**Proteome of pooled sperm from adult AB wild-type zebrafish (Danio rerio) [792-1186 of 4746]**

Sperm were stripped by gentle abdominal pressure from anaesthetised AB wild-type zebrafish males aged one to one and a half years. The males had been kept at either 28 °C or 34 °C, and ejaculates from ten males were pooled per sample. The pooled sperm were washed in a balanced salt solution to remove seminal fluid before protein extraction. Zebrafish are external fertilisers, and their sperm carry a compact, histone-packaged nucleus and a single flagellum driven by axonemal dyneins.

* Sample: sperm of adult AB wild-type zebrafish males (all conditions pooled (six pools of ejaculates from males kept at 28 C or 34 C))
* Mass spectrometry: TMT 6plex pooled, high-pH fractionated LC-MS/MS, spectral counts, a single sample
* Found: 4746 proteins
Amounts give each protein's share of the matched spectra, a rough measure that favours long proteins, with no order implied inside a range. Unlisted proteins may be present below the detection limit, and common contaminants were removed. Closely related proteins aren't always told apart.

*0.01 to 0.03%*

| Gene name | Description |
| --- | --- |
| abhd10a | Palmitoyl-protein thioesterase ABHD10, mitochondrial |
| acaa1 | 3-ketoacyl-CoA thiolase, peroxisomal |
| acaa2 | 3-ketoacyl-CoA thiolase, mitochondrial |
| acad9 | Acyl-CoA dehydrogenase family member 9, mitochondrial |
| acadm | Medium-chain specific acyl-CoA dehydrogenase, mitochondrial |
| acot9.1 | Acyl-CoA thioesterase 9, tandem duplicate 1 |
| acsl2 | Long-chain-fatty-acid--CoA ligase |
| acsl4a | long-chain-fatty-acid--CoA ligase |
| acss2 | Propionate--CoA ligase |
| acss3 | Acyl-CoA synthetase short-chain family member 3, mitochondrial |
| adrm1b | Proteasomal ubiquitin receptor ADRM1 |
| adss1 | Adenylosuccinate synthetase isozyme 1 |
| adssl | Adenylosuccinate synthetase |
| aldh18a1 | Delta-1-pyrroline-5-carboxylate synthase |
| alox5b.3 | Arachidonate 5-lipoxygenase b, tandem duplicate 3 |
| amy2al1 | Alpha-amylase |
| ankmy2a | Ankyrin repeat and MYND domain-containing protein 2 |
| ankrd28b | Ankyrin repeat domain 28b |
| anp32e | Acidic leucine-rich nuclear phosphoprotein 32 family member E |
| anxa3b | Annexin |
| apoc1 | Apolipoprotein C-I |
| apom | Apolipoprotein M precursor |
| aqr | Intron-binding protein aquarius |
| arhgdia | Rho GDP-dissociation inhibitor 1 |
| arhgef1b | Rho guanine nucleotide exchange factor 1 isoform X1 |
| arl6 | ADP-ribosylation factor-like protein 6 |
| arpc3 | Actin-related protein 2/3 complex subunit 3 |
| aspg | asparaginase |
| aspscr1 | Tether containing UBX domain for GLUT4 |
| ass1 | Argininosuccinate synthase |
| atad3 | ATPase family AAA domain-containing protein 3 |
| atp11b | Phospholipid-transporting ATPase |
| atp2b1b | Calcium-transporting ATPase |
| atp5if1b | ATPase inhibitor B, mitochondrial |
| atp5l | ATP synthase subunit |
| atp5mea | ATP synthase subunit e, mitochondrial |
| atp5meb | ATP synthase subunit e, mitochondrial |
| bcap31 | Endoplasmic reticulum transmembrane protein |
| bcat2 | Branched-chain-amino-acid aminotransferase |
| blmh | Bleomycin hydrolase |
| bsg | Basigin |
| btaf1 | TATA-binding protein-associated factor 172 |
| btbd16 | BTB/POZ domain-containing protein 16 |
| c2cd2l | Phospholipid transfer protein C2CD2L isoform X1 |
| c3a.3 | Complement C3a, tandem duplicate 3 |
| c3a.6 | Complement C3-H1-like precursor |
| c8a | Complement component 8, alpha polypeptide |
| cahz | Carbonic anhydrase |
| camk2d1 | Calcium/calmodulin-dependent protein kinase type II delta 1 chain |
| cand2 | Cullin-associated NEDD8-dissociated protein 2 |
| canx | Calnexin |
| capn1 | Calpain-1 catalytic subunit |
| capn2l | Calpain 2, (m/II) large subunit,-like |
| capsla | Calcyphosine-like a |
| capslb | Calcyphosin-like protein |
| capza1a | F-actin-capping protein subunit alpha |
| capza1b | F-actin-capping protein subunit alpha |
| cat | Catalase |
| ces2a | Carboxylic ester hydrolase |
| cfap161 | Cilia- and flagella-associated protein 161 |
| cfap77 | Cilia- and flagella-associated protein 77 |
| cfap99 | Cilia and flagella-associated protein 99 |
| cfhl4 | Complement factor H like 4 isoform X1 |
| cfl2 | Cofilin 2 (Muscle) |
| chek2 | Serine/threonine-protein kinase Chk2 isoform X1 |
| chia.1 | chitinase |
| ckbb | creatine kinase |
| clpp | ATP-dependent Clp protease proteolytic subunit |
| clptm1 | Putative lipid scramblase CLPTM1 |
| cndp2 | Cytosolic non-specific dipeptidase |
| cntrob | Centrobin isoform X1 |
| col6a3 | Uncharacterized protein col6a3 isoform X1 |
| copg2 | Coatomer subunit gamma-2 |
| cops5 | COP9 signalosome complex subunit 5 |
| cops6 | COP9 signalosome complex subunit 6 |
| cotl1 | Coactosin-like 1 |
| cox5aa | Cytochrome c oxidase subunit 5A, mitochondrial |
| csnk2b | Casein kinase II subunit beta |
| cst14a.2 | Cystatin 14a, tandem duplicate 2 |
| ctnnd1 | Catenin delta-1 isoform X1 |
| cul1a | Cullin 1a |
| cyc | Cytochrome c |
| cygb1 | Cytoglobin-1 |
| cyp20a1 | Cytochrome P450, family 20, subfamily A, polypeptide 1 |
| dbi | Acyl-CoA-binding protein isoform 1 |
| dbnlb | Drebrin-like b |
| dctn1a | Dynactin subunit 1 |
| ddah1 | N(G),N(G)-dimethylarginine dimethylaminohydrolase 1 |
| ddost | Dolichyl-diphosphooligosaccharide--protein glycosyltransferase 48 kDa subunit |
| decr1 | 2,4-dienoyl-CoA reductase [(3E)-enoyl-CoA-producing] |
| dek | Protein DEK isoform X1 |
| dhx58 | RNA helicase |
| dmac2l | ATP synthase subunit s, mitochondrial |
| dnajb2 | DnaJ homolog subfamily B member 2 |
| dnajc10 | DnaJ homolog subfamily C member 10 |
| dnajc9 | DnaJ (Hsp40) homolog, subfamily C, member 9 |
| dnpep | Aspartyl aminopeptidase |
| dpysl3 | Dihydropyrimidinase-related protein 3 |
| dusp22b | Dual specificity protein phosphatase 22-B |
| echs1 | Enoyl-CoA hydratase, mitochondrial |
| edc4 | Enhancer of mRNA-decapping protein 4 |
| edf1 | Endothelial differentiation-related factor 1 homolog |
| eif3ba | Eukaryotic translation initiation factor 3 subunit B |
| eif3ea | Eukaryotic translation initiation factor 3 subunit E-A |
| eif3l | Eukaryotic translation initiation factor 3 subunit L |
| eif4a2 | Eukaryotic initiation factor 4A-II |
| eif4g1a | Eukaryotic translation initiation factor 4 gamma 1 isoform X1 |
| eif5a | Eukaryotic translation initiation factor 5A-1 |
| enpp2l | Ectonucleotide pyrophosphatase/phosphodiesterase family member 2-like |
| epcam | Epithelial cell adhesion molecule precursor |
| ephx5 | Epoxide hydrolase |
| erap1a | Aminopeptidase |
| erich3 | Glutamate-rich protein 3 isoform X1 |
| erlin2 | Erlin-2 |
| esyt1b | Extended synaptotagmin-1 isoform X1 |
| etf1b | Eukaryotic peptide chain release factor subunit 1 |
| etfdh | Electron transfer flavoprotein-ubiquinone oxidoreductase |
| ethe1 | Persulfide dioxygenase ETHE1, mitochondrial |
| exoc1 | Exocyst complex component 1 isoform X1 |
| exoc3 | Exocyst complex component 3 |
| exoc5 | Exocyst complex component 5 |
| exoc6b | Exocyst complex component |
| exoc7 | Exocyst complex component 7 |
| exoc8 | Exocyst complex component 8 |
| fabp3 | Fatty acid-binding protein, heart |
| faf1 | FAS-associated factor 1 |
| fahd2a | Fumarylacetoacetate hydrolase domain-containing protein 2A isoform X1 |
| farsa | Phenylalanine--tRNA ligase alpha subunit |
| fbxo36b | F-box protein 36b |
| fkbp3 | peptidylprolyl isomerase |
| fmnl1a | Formin-like 1a |
| gart | Trifunctional purine biosynthetic protein adenosine-3 |
| gdi1 | Rab GDP dissociation inhibitor |
| gfm1 | Elongation factor G, mitochondrial |
| glg1a | Golgi apparatus protein 1 |
| glsa | glutaminase |
| glsb | glutaminase |
| gmpr2 | GMP reductase |
| gnai2a | Guanine nucleotide-binding protein G(i) subunit alpha-2 |
| gnb1 | Guanine nucleotide-binding protein G(I)/G(S)/G(T) subunit beta-1 |
| gnpda1 | Glucosamine-6-phosphate isomerase |
| gnpda2 | Glucosamine-6-phosphate isomerase |
| got1 | Aspartate aminotransferase |
| got1l1 | Aspartate aminotransferase, cytoplasmic 2 |
| gpd2 | Glycerol-3-phosphate dehydrogenase, mitochondrial |
| gpx1a | Glutathione peroxidase |
| grk3 | G protein-coupled receptor kinase |
| grpel1 | GrpE protein homolog |
| gsna | Gelsolin |
| gsto2 | Glutathione S-transferase omega |
| habp2 | Hyaluronan-binding protein 2 |
| hbaa1 | Hemoglobin subunit alpha |
| hddc2 | 5'-deoxynucleotidase HDDC2 |
| hdlbpa | High density lipoprotein-binding protein a |
| hibch | 3-hydroxyisobutyryl-CoA hydrolase, mitochondrial |
| hint1 | Adenosine 5'-monophosphoramidase HINT1 |
| hk1 | Hexokinase-1 |
| hmgb3b | High mobility group protein B3 |
| hmgn1b | Non-histone chromosomal protein HMG-17 |
| hnrnpaba | Heterogeneous nuclear ribonucleoprotein A/B |
| hnrnpub | Heterogeneous nuclear ribonucleoprotein U |
| hnrnpul1 | Heterogeneous nuclear ribonucleoprotein U-like 1 |
| hsp70.1 | Heat shock 70 kDa protein isoform X1 |
| hspa4l | Heat shock 70 kDa protein 4L |
| htt | Huntingtin isoform X1 |
| ide | Insulin-degrading enzyme |
| idh3b | Isocitrate dehydrogenase |
| idh3g | Isocitrate dehydrogenase |
| impa1 | Inositol-1-monophosphatase |
| iqcg | Dynein regulatory complex protein 9 |
| irf6 | Interferon regulatory factor 6 |
| itga6b | Integrin, alpha 6b precursor |
| itsn1 | Intersectin-1 isoform X1 |
| khdrbs1a | KH domain containing, RNA binding, signal transduction associated 1 |
| kif2a | Kinesin-like protein |
| kyat3 | Kynurenine--oxoglutarate transaminase 3 |
| lap3 | Cytosol aminopeptidase |
| lars2 | leucine--tRNA ligase |
| ldhd | Probable D-lactate dehydrogenase, mitochondrial |
| leg1b | Protein leg1b |
| lemd1 | LEM domain-containing protein 1 isoform X1 |
| lnpkb | Endoplasmic reticulum junction formation protein lunapark-B |
| LOC100534815 | DELTA-actitoxin-Aeq1c-like |
| lrrc57 | Leucine-rich repeat-containing protein 57 |
| lrrc71 | Leucine-rich repeat-containing protein 71 |
| lsm4 | U6 snRNA-associated Sm-like protein LSm4 |
| lypla2 | palmitoyl-protein hydrolase |
| marcksb | Myristoylated alanine-rich C-kinase substrate |
| mcu | Calcium uniporter protein, mitochondrial |
| me3 | Malic enzyme |
| mlec | Malectin |
| mtch2 | Mitochondrial carrier homolog 2 |
| muc5d | Mucin-2-like isoform X1 |
| mycbpap | MYCBP-associated protein |
| myg1 | Myg1 exonuclease |
| myl12.1 | Myosin regulatory light chain 12B |
| nap1l4a | Nucleosome assembly protein 1-like 4 isoform X1 |
| nccrp1 | F-box only protein 50 |
| nckap1 | Nck-associated protein 1 |
| ncl | Nucleolin |
| ndufa13 | NADH dehydrogenase [ubiquinone] 1 alpha subcomplex subunit 13 |
| ndufa2 | NADH dehydrogenase [ubiquinone] 1 alpha subcomplex subunit 2 |
| ndufs3 | NADH dehydrogenase [ubiquinone] iron-sulfur protein 3, mitochondrial |
| ndufs8a | NADH dehydrogenase [ubiquinone] iron-sulfur protein 8, mitochondrial |
| nedd8 | Ubiquitin-like protein NEDD8 |
| nit1 | Nitrilase 1 |
| nit2 | Omega-amidase NIT2 |
| nme2b.1 | Nucleoside diphosphate kinase |
| nt5c2a | Cytosolic purine 5'-nucleotidase |
| nudcd3 | NudC domain containing 3 |
| nup107 | Nuclear pore complex protein |
| nup188 | Nucleoporin NUP188 |
| nup88 | Nucleoporin 88 |
| nutf2l | Nuclear transport factor 2 |
| ola1 | Obg-like ATPase 1 |
| osbp | Oxysterol-binding protein |
| osbpl8 | Oxysterol-binding protein |
| otub1b | Ubiquitin thioesterase |
| oxsr1a | Serine/threonine-protein kinase OSR1 |
| pank4 | 4'-phosphopantetheine phosphatase |
| pargl | poly(ADP-ribose) glycohydrolase |
| pcbp2 | Pcbp2 protein |
| pcnt | Pericentrin isoform X1 |
| pdlim1 | PDZ and LIM domain 1 (Elfin) |
| pfas | phosphoribosylformylglycinamidine synthase |
| pfkfb2a | 6-phosphofructo-2-kinase/fructose-2,6-bisphosphatase 2 |
| pfklb | ATP-dependent 6-phosphofructokinase |
| pfkpa | ATP-dependent 6-phosphofructokinase |
| pfn2b | Profilin |
| pgm2 | Phosphoglucomutase-2 |
| pgrmc2 | Membrane-associated progesterone receptor component 2 |
| phb2a | Prohibitin |
| phgdh | D-3-phosphoglycerate dehydrogenase |
| pibf1 | Progesterone immunomodulatory-binding factor 1 |
| pleca | Plectin isoform X1 |
| pnpt1 | polyribonucleotide nucleotidyltransferase |
| pofut2 | GDP-fucose protein O-fucosyltransferase 2 |
| polr2b | DNA-directed RNA polymerase subunit beta |
| ppib | Peptidyl-prolyl cis-trans isomerase |
| ppil6 | Peptidyl-prolyl cis-trans isomerase |
| ppip5k1a | Inositol hexakisphosphate and diphosphoinositol-pentakisphosphate kinase |
| ppp2r5eb | Serine/threonine protein phosphatase 2A regulatory subunit |
| ppp6c | Serine/threonine-protein phosphatase |
| prdx4 | thioredoxin-dependent peroxiredoxin |
| prkar1ab | cAMP-dependent protein kinase type I-alpha regulatory subunit |
| prkar1b | Protein kinase, cAMP-dependent, regulatory, type I, beta |
| prkcaa | Protein kinase C |
| prmt5 | Protein arginine N-methyltransferase 5 |
| prpsap1 | Phosphoribosyl pyrophosphate synthase-associated protein 1 |
| prss1 | Cationic trypsin-3 precursor |
| psma2b | Proteasome subunit alpha type |
| psmb3 | Proteasome subunit beta |
| psmd14 | 26S proteasome non-ATPase regulatory subunit 14 |
| psmd5 | 26S proteasome non-ATPase regulatory subunit 5 |
| psmd7 | 26S proteasome non-ATPase regulatory subunit 7 |
| pter | N-acetyltaurine hydrolase |
| ptges2 | Prostaglandin E synthase 2 |
| ptges3b | Prostaglandin E synthase 3 |
| ptpn23b | Protein tyrosine phosphatase, non-receptor type 23, b |
| puf60b | Poly(U)-binding-splicing factor PUF60-B |
| pycard | Apoptosis-associated speck-like protein containing a CARD |
| qsox1 | Sulfhydryl oxidase |
| rac2 | Rac family small GTPase 2 |
| rad23b | UV excision repair protein RAD23 |
| rangap1a | RAN GTPase activating protein 1 |
| rap1b | Ras-related protein Rap-1b |
| rbbp4 | Histone-binding protein RBBP4 |
| rbp4 | Retinol binding protein |
| rfc1 | Replication factor C subunit 1 |
| rhot2 | Mitochondrial Rho GTPase 2 |
| rock1 | Rho-associated protein kinase |
| ropn1l | Ropporin-1-like protein |
| rpgrip1l | Protein fantom |
| rpia | ribose-5-phosphate isomerase |
| rpl10 | Large ribosomal subunit protein uL16 |
| rpl10a | Large ribosomal subunit protein uL1 |
| rpl13 | Large ribosomal subunit protein eL13 |
| rpl13a | Large ribosomal subunit protein uL13 |
| rpl14 | Large ribosomal subunit protein eL14 |
| rpl23 | Large ribosomal subunit protein uL14 |
| rpl24 | Large ribosomal subunit protein eL24 |
| rpl27a | Large ribosomal subunit protein uL15 |
| rpl8 | Large ribosomal subunit protein uL2 |
| rplp0 | Large ribosomal subunit protein uL10 |
| rpn2 | Dolichyl-diphosphooligosaccharide--protein glycosyltransferase subunit 2 |
| rps12 | 40S ribosomal protein S12 |
| rps13 | Small ribosomal subunit protein uS15 |
| rps14 | Small ribosomal subunit protein uS11 |
| rps15a | Small ribosomal subunit protein uS8 |
| rps16 | 40S ribosomal protein S16 |
| rps6ka3a | Ribosomal protein S6 kinase |
| rrm1 | Ribonucleoside-diphosphate reductase large subunit |
| rsph1 | Radial spoke head 1 homolog isoform X1 |
| rsph9 | Radial spoke head protein 9 homolog |
| rtn4ip1 | NAD(P)H oxidoreductase RTN4IP1, mitochondrial |
| sars1 | Serine--tRNA ligase, cytoplasmic |
| sars2 | serine--tRNA ligase |
| scrn3 | Secernin-3 |
| sdha | Succinate dehydrogenase [ubiquinone] flavoprotein subunit, mitochondrial |
| sdhb | Succinate dehydrogenase [ubiquinone] iron-sulfur subunit, mitochondrial |
| selenbp1 | Methanethiol oxidase |
| septin2 | Septin |
| septin6 | Septin |
| septin7a | Septin |
| serpinb1 | Serpin peptidase inhibitor, clade B (Ovalbumin), member 1 |
| serpinb1l3 | Serpin B6 |
| setb | Myeloid leukemia-associated SET translocation protein |
| sh3bgrl | SH3 domain-binding glutamic acid-rich-like protein |
| shmt1 | Serine hydroxymethyltransferase |
| si | Maltase-glucoamylase, intestinal |
| si:ch211-125o16.4 | Neuroblast differentiation-associated protein AHNAK isoform X1 |
| si:ch211-153b23.5 | ES1 protein homolog, mitochondrial |
| si:ch211-244o22.2 | Cell division cycle-associated protein 2 isoform X1 |
| si:ch211-276i12.9 | Si:ch211-276i12.9 |
| si:ch211-284k5.2 | Si:ch211-284k5.2 |
| si:ch211-71m22.1 | Phospholipid scramblase |
| si:ch73-206p6.1 | Phospholipid scramblase |
| si:dkey-111e8.4 | Si:dkey-111e8.4 |
| si:dkey-261m9.6 | Histone H2B |
| si:dkey-4e7.3 | Uncharacterized protein isoform X1 |
| si:dkey-90m5.4 | Phospholipase A2 inhibitor |
| si:dkey-98f17.5 | Si:dkey-98f17.5 |
| si:dkey-9i23.14 | L-asparaginase-like |
| si:rp71-15k1.1 | Si:rp71-15k1.1 |
| sirt2 | NAD-dependent protein deacetylase sirtuin-2 |
| skp1 | S-phase kinase-associated protein 1 |
| slc25a24 | Mitochondrial adenyl nucleotide antiporter SLC25A24 |
| slc4a1a | Anion exchange protein |
| slmapb | Sarcolemma associated protein b isoform X1 |
| smc1b | Structural maintenance of chromosomes protein |
| smc2 | Structural maintenance of chromosomes protein |
| snd1 | Staphylococcal nuclease domain-containing protein 1 |
| spata17 | Spermatogenesis-associated 17 |
| spata18 | Mitochondria-eating protein |
| spef1 | Sperm flagellar protein 1 isoform X1 |
| spra | Sepiapterin reductase |
| sptbn1 | Spectrin beta chain |
| sqor | Sulfide quinone oxidoreductase |
| srbd1 | S1 RNA-binding domain-containing protein 1 isoform X1 |
| ssbp1 | Single-stranded DNA-binding protein, mitochondrial |
| ssrp1a | FACT complex subunit SSRP1 |
| stoml2 | Stomatin-like protein 2, mitochondrial |
| stpg2 | Sperm-tail PG-rich repeat-containing protein 2 |
| stx12 | Syntaxin 12 |
| stxbp2 | Syntaxin-binding protein 2 |
| suclg2 | Succinate--CoA ligase |
| sugt1 | Protein SGT1 homolog |
| tagln2 | Transgelin |
| tars1 | threonine--tRNA ligase |
| tars2 | threonine--tRNA ligase |
| tcaf | TRPM8 channel-associated factor homolog |
| tcte1 | T-complex-associated testis-expressed protein 1 isoform X1 |
| tekt4 | Tektin |
| terf2ip | Telomeric repeat-binding factor 2-interacting protein 1 |
| tfam | Transcription factor A, mitochondrial |
| tgm1l1 | Protein-glutamine gamma-glutamyltransferase K |
| tgm2b | Protein-glutamine gamma-glutamyltransferase 2 |
| them6 | Protein THEM6 |
| thoc2 | THO complex subunit 2 |
| tnpo2a | Transportin 2 (Importin 3, Karyopherin beta 2b) |
| tsnax | Translin-associated protein X |
| tstd3 | Sulfurtransferase |
| ttc29 | Tetratricopeptide repeat protein 29 |
| ttc9c | Tetratricopeptide repeat domain 9C |
| tuba2 | Tubulin alpha chain |
| tuba8l2 | Tubulin alpha chain |
| tubb6 | Tubulin beta chain |
| ubqln4 | Ataxin-1 ubiquitin-like interacting protein |
| ubtf | Nucleolar transcription factor 1 |
| ubtfl | Nucleolar transcription factor 1 isoform X1 |
| uggt2 | UDP-glucose:glycoprotein glucosyltransferase 2 isoform X1 |
| uqcrb | Cytochrome b-c1 complex subunit 7 |
| uqcrfs1 | Cytochrome b-c1 complex subunit Rieske, mitochondrial |
| uqcrh | Cytochrome b-c1 complex subunit 6 |
| usp11 | Ubiquitin carboxyl-terminal hydrolase |
| usp9 | ubiquitinyl hydrolase 1 |
| vapb | VAMP (vesicle-associated membrane protein)-associated protein B and C |
| vill | Villin-like protein isoform X1 |
| vps35 | Vacuolar protein sorting-associated protein 35 |
| vps4b | Vacuolar protein sorting-associated protein 4B isoform X1 |
| vtg1 | Vitellogenin 1 |
| wdr90 | WD repeat domain 90 |
| wdr95 | WD repeat-containing protein on Y chromosome-like isoform X1 |
| wu:fe14c09 | Uncharacterized protein LOC550591 |
| yars1 | Tyrosine--tRNA ligase, cytoplasmic |
| ylpm1 | YLP motif-containing 1 |
| ywhae1 | 14-3-3 protein epsilon |
| ywhaqa | 14-3-3 protein theta |
| zgc:193811 | Uncharacterized protein LOC559801 |
| zgc:63587 | Uncharacterized protein isoform X1 |
| zgc:85789 | Ester hydrolase C11orf54 homolog |
| zgc:86896 | Actin-related protein 2/3 complex subunit |
| zgc:92161 | Uncharacterized protein LOC447817 |
| zgc:92380 | Zgc:92380 |
| znf638 | Zinc finger protein 638 isoform X2 |